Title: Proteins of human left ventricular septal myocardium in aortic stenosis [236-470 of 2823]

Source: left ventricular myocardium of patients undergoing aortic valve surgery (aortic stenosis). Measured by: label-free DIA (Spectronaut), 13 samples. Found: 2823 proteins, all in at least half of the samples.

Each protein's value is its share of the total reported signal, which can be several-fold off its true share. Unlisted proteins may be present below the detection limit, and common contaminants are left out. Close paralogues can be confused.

gene_name,protein_id,amount (%)
PGK1,P00558,0.038
GANAB,Q14697,0.038
VDAC3,Q9Y277,0.037
EEF2,P13639,0.037
IDH3B,O43837,0.037
ETFDH,Q16134,0.037
PDHB,P11177,0.037
ALDH7A1,P49419,0.036
PLEC,Q15149,0.036
NDUFB8,O95169,0.036
CYBRD1,Q53TN4,0.036
SOD1,P00441,0.035
PFKL,P17858,0.035
ADSS1,Q8N142,0.034
RNH1,P13489,0.034
ACTN1,P12814,0.033
PPP1R12B,O60237,0.033
FIS1,Q9Y3D6,0.033
ADIPOQ,Q15848,0.032
FLNA,P21333,0.032
SPTBN1,Q01082,0.032
TUBA4A,P68366,0.031
ACADS,P16219,0.031
SSBP1,Q04837,0.03
CTNNB1,P35222,0.03
NIPSNAP3B,Q9BS92,0.03
COL5A2,P05997,0.03
BCAT2,O15382,0.03
ASAH1,Q13510,0.03
VTN,P04004,0.03
MYH3,P11055,0.029
SGCA,Q16586,0.029
ANXA5,P08758,0.028
AKR1B1,P15121,0.028
POSTN,Q15063,0.028
CPT1B,Q92523,0.028
S100A6,P06703,0.028
SUCLG1,P53597,0.027
PPP1CA,P62136,0.027
COQ9,O75208,0.027
NDUFA12,Q9UI09,0.027
CAPZB,P47756,0.027
SLC25A20,O43772,0.027
MYH2,Q9UKX2,0.027
EHD4,Q9H223,0.027
RILP,Q96NA2,0.026
NME2,P22392,0.026
HSPA9,P38646,0.026
PFKP,Q01813,0.026
YWHAZ,P63104,0.026
FBN1,P35555,0.026
COX6C,P09669,0.026
MPC1,Q9Y5U8,0.025
COL3A1,P02461,0.025
KGD4,P82909,0.025
GSTM2,P28161,0.025
TMEM109,Q9BVC6,0.025
TACO1,Q9BSH4,0.025
CAVIN3,Q969G5,0.025
CAV1,Q03135,0.025
AK4,P27144,0.024
DSP,P15924,0.024
APOB,P04114,0.024
NES,P48681,0.024
FH,P07954,0.024
NEBL,O76041,0.024
TMEM65,Q6PI78,0.024
RACK1,P63244,0.024
DPYSL2,Q16555,0.024
SAMM50,Q9Y512,0.023
ARF1,P84077,0.023
LTBP2,Q14767,0.023
ALDH4A1,P30038,0.023
FBLN5,Q9UBX5,0.023
ATP5ME,P56385,0.023
SOD3,P08294,0.023
ABLIM1,O14639,0.023
CHCHD3,Q9NX63,0.023
FHL1,Q13642,0.023
HSPD1,P10809,0.023
PCYOX1,Q9UHG3,0.022
ALDH6A1,Q02252,0.022
DPT,Q07507,0.022
EHD2,Q9NZN4,0.022
ACOT9,Q9Y305,0.022
CRAT,P43155,0.022
GDI2,P50395,0.022
DYNLL2,Q96FJ2,0.022
PSMB6,P28072,0.022
ORM2,P19652,0.022
CISD1,Q9NZ45,0.021
H2BC12/H2BC12L/H2BC5/…,O60814,0.021
CA1,P00915,0.021
ADH5,P11766,0.021
COL15A1,P39059,0.021
EPDR1,Q9UM22,0.021
BLVRB,P30043,0.021
HNRNPA3,P51991,0.021
NDUFB3,O43676,0.021
PPP2R1A,P30153,0.021
GNB1,P62873,0.021
GNB2,P62879,0.021
UGP2,Q16851,0.021
CMBL,Q96DG6,0.021
NDUFAF3,Q9BU61,0.02
NDUFC1,O43677,0.02
BDH1,Q02338,0.02
XIRP1,Q702N8,0.02
ACOT2,P49753,0.02
CTSZ,Q9UBR2,0.02
ARHGAP1,Q07960,0.02
NDUFA7,O95182,0.019
HNRNPK,P61978,0.019
JUP,P14923,0.019
RPSA,P08865,0.019
EEF1G,P26641,0.019
RPS3,P23396,0.019
IARS2,Q9NSE4,0.019
BAG3,O95817,0.019
CBR3,O75828,0.019
PSMB4,P28070,0.019
PPP2CB/PPP2CA,P62714,0.019
TST,Q16762,0.018
GPD1,P21695,0.018
HSPA5,P11021,0.018
PKP2,Q99959,0.018
EMILIN1,Q9Y6C2,0.018
NDUFB9,Q9Y6M9,0.018
PPIA,P62937,0.018
COL5A1,P20908,0.018
GPX3,P22352,0.017
NDUFA6,P56556,0.017
MLYCD,O95822,0.017
ILK,Q13418,0.017
ACTN4,O43707,0.017
IGLC2/IGLC3,P0DOY2,0.017
LAMA5,O15230,0.017
TCAP,O15273,0.017
RRAGA,Q7L523,0.017
ISLR,O14498,0.017
CRYZ,Q08257,0.017
PSMA7,O14818,0.017
NDUFB11,Q9NX14,0.017
SRSF3,P84103,0.017
LGALS1,P09382,0.017
PRKAR2A,P13861,0.017
ALDH1B1,P30837,0.017
TPP1,O14773,0.017
GSTP1,P09211,0.017
BCAM,P50895,0.016
EHD3,Q9NZN3,0.016
ISOC1,Q96CN7,0.016
ANXA11,P50995,0.016
CALR,P27797,0.016
COQ5,Q5HYK3,0.016
YWHAB,P31946,0.016
ACAD8,Q9UKU7,0.016
PTGES2,Q9H7Z7,0.016
UBA1,P22314,0.016
CDH2,P19022,0.016
ATP1A3,P13637,0.016
NDUFS8,O00217,0.016
MYH7B,A7E2Y1,0.016
EIF4A1,P60842,0.016
ATP5F1D,P30049,0.016
D2HGDH,Q8N465,0.016
TIMM13,Q9Y5L4,0.016
VCAN,P13611,0.015
IGKC,P01834,0.015
OCIAD1,Q9NX40,0.015
P0DOX7,P0DOX7,0.015
PCBP1,Q15365,0.015
CFL2,Q9Y281,0.015
BSG,P35613,0.015
DCN,P07585,0.015
LMNB2,Q03252,0.015
PRKAR1A,P10644,0.015
APOO,Q9BUR5,0.015
ACSS1,Q9NUB1,0.015
MYL12B/MYL12A,O14950,0.015
MCCC2,Q9HCC0,0.015
FAM162A,Q96A26,0.015
HNRNPM,P52272,0.015
CSRP3,P50461,0.015
FUNDC2,Q9BWH2,0.015
LUM,P51884,0.015
HSP90B1,P14625,0.015
ACO1,P21399,0.015
MPC2,O95563,0.015
COQ8A,Q8NI60,0.015
GSTT1,P30711,0.015
ACTR3,P61158,0.014
SYPL1,Q16563,0.014
DSTN,P60981,0.014
SLIRP,Q9GZT3,0.014
ANXA7,P20073,0.014
IGHG4,P01861,0.014
SYNPO,Q8N3V7,0.014
NDUFC2,O95298,0.014
ASPN,Q9BXN1,0.014
EIF4A2,Q14240,0.014
CALD1,Q05682,0.014
ITGA7,Q13683,0.014
SORBS1,Q9BX66,0.014
MT-CO1,P00395,0.014
MRPS17,Q9Y2R5,0.013
RPS27/RPS27L,P42677,0.013
GLRX,P35754,0.013
CAMK2B,Q13554,0.013
C4A,P0C0L4,0.013
CAPN1,P07384,0.013
BCKDHA,P12694,0.013
CARS2,Q9HA77,0.013
PSMB5,P28074,0.013
FAF1,Q9UNN5,0.013
TUBA8,Q9NY65,0.013
NDUFS5,O43920,0.013
YWHAQ,P27348,0.013
PTGR3,Q8N4Q0,0.013
PDK2,Q15119,0.013
ATPAF1,Q5TC12,0.013
DYSF,O75923,0.013
YBX3,P16989,0.013
RAN,P62826,0.013
SERPINB6,P35237,0.013
LAMB1,P07942,0.012
CLTC,Q00610,0.012
HAPLN1,P10915,0.012
PSMA1,P25786,0.012
SEC61A1,P61619,0.012
MYH10,P35580,0.012
CPNE3,O75131,0.012
AGL,P35573,0.012
CES2,O00748,0.012
TNXB,P22105,0.012